Endogenous peptides in pancreatic islets from chow-fed C57BL/6 mice

Size-matched pancreatic islets were isolated from C57BL/6 male mice kept on standard chow. They served as controls for a high-fat-diet obesity model. The islets were lysed in guanidine, and proteins were removed by organic solvent precipitation, leaving endogenous peptides that were analysed by LC-MS/MS without digestion. A protein's rank therefore reflects how many spectra from its naturally processed peptides were matched.

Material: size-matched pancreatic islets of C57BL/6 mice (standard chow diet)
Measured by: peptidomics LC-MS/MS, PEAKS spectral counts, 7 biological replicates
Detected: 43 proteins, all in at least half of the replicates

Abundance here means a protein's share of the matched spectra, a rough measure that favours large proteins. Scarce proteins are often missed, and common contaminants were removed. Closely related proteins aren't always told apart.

| Gene name | Accession | Description | Amount (%) | Seen in |
| --- | --- | --- | --- | --- |
| Ins2 | P01326 | Insulin-2 | 33 | 7/7 |
| Ins1 | P01325 | Insulin-1 | 15 | 7/7 |
| Chga | P26339 | Chromogranin-A | 12 | 7/7 |
| Gcg | P55095 | Pro-glucagon | 9.4 | 7/7 |
| Iapp | P12968 | Islet amyloid polypeptide | 7.7 | 7/7 |
| Scg2 | Q03517 | Secretogranin-2 | 5.5 | 7/7 |
| Sst | P60041 | Somatostatin | 3.9 | 7/7 |
| Chgb | P16014 | Secretogranin-1 | 3.3 | 7/7 |
| Pcsk2 | P21661 | Neuroendocrine convertase 2 | 1.8 | 7/7 |
| Pyy | Q9EPS2 | Peptide YY | 1.4 | 7/7 |
| Scg3 | P47867 | Secretogranin-3 | 0.99 | 7/7 |
| Ucn3 | Q924A4 | Urocortin-3 | 0.98 | 7/7 |
| Ppy | P10601 | Pancreatic polypeptide prohormone | 0.9 | 7/7 |
| Pcsk1n | Q9QXV0 | ProSAAS | 0.76 | 7/7 |
| Tmsb4x | P20065 | Thymosin beta-4 | 0.6 | 7/7 |
| Pcsk1 | P63239 | Neuroendocrine convertase 1 | 0.56 | 7/7 |
| Cst3 | P21460 | Cystatin-C | 0.41 | 7/7 |
| Pdyn | O35417 | Proenkephalin-B | 0.32 | 7/7 |
| Scg5 | P12961 | Neuroendocrine protein 7B2 | 0.25 | 7/7 |
| Ptprn | Q60673 | Receptor-type tyrosine-protein phosphatase-like N | 0.23 | 7/7 |
| Frzb | P97401 | Secreted frizzled-related protein 3 | 0.21 | 7/7 |
| Cpe | Q00493 | Carboxypeptidase E | 0.17 | 7/7 |
| Fasn | P19096 | Fatty acid synthase | 0.091 | 7/7 |
| Vegfa | Q00731 | Vascular endothelial growth factor A, long form | 0.091 | 7/7 |
| Igfbp7 | Q61581 | Insulin-like growth factor-binding protein 7 | 0.08 | 7/7 |
| Spock1 | Q62288 | Testican-1 | 0.067 | 7/7 |
| Spock2 | Q9ER58 | Testican-2 | 0.062 | 7/7 |
| Eln | P54320 | Elastin | 0.061 | 6/7 |
| Lsr | Q99KG5 | Lipolysis-stimulated lipoprotein receptor | 0.056 | 6/7 |
| Rbm12 | Q8R4X3 | RNA-binding protein 12 | 0.056 | 6/7 |
| Hnrnpm | Q9D0E1 | Heterogeneous nuclear ribonucleoprotein M | 0.05 | 6/7 |
| B2m | P01887 | Beta-2-microglobulin | 0.043 | 6/7 |
| Ptprn2 | P80560 | Receptor-type tyrosine-protein phosphatase N2 | 0.043 | 7/7 |
| Vim | P20152 | Vimentin | 0.043 | 6/7 |
| Dnajb9 | Q9QYI6 | DnaJ homolog subfamily B member 9 | 0.037 | 6/7 |
| Nucb1 | Q02819 | Nucleobindin-1 | 0.037 | 6/7 |
| Col7a1 | Q63870 | Collagen alpha-1(VII) chain | 0.037 | 5/7 |
| Clu | Q06890 | Clusterin | 0.031 | 6/7 |
| Pam | P97467 | Peptidyl-glycine alpha-amidating monooxygenase | 0.031 | 7/7 |
| Rnaset2a/Rnaset2b | C0HKG5 | Ribonuclease T2-A | 0.031 | 7/7 |
| Col4a2 | P08122 | Collagen alpha-2(IV) chain | 0.018 | 4/7 |
| Tmco4 | Q91WU4 | Transmembrane and coiled-coil domain-containing protein 4 | 0.018 | 4/7 |
| Cdh1 | P09803 | Cadherin-1 | 0.018 | 4/7 |

Both mouse insulin genes, proglucagon, IAPP, somatostatin and the granins dominate, as expected for beta-cell-rich rodent islets. Less familiar islet peptide sources are also detected, including peptide YY, urocortin-3 and proenkephalin-B, which is the precursor of alpha-neoendorphin and rimorphin. Values are each protein's share of all matched spectra, not amounts.